npl4, NPL4 homolog, ubiquitin recognition factor in Danio rerio

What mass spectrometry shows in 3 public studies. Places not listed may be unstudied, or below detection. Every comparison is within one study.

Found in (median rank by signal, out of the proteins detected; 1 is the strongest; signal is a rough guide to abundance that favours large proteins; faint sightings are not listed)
- embryo — rank 2400 of 7700 (1 study)
- larva — rank 2500 of 6000 (1 study)
- liver — rank 2400 of 5200 (1 study)